**gatD (Lipid II isoglutaminyl synthase (glutamine-hydrolyzing) subunit GatD) in Streptococcus pneumoniae [Q8DNZ8]**

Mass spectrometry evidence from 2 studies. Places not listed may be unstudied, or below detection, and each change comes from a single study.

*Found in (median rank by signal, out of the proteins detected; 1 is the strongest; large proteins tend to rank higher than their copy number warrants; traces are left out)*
• cultured cells	no. 680 of 1000 (2 studies, 670 to 690)

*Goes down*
• cultures of Streptococcus pneumoniae strain 4496 | RPMI with glucose vs serum | 4.1-fold (n=6)
• cultures of Streptococcus pneumoniae strain 4496 | RPMI with galactose vs serum | 6.1-fold (n=6)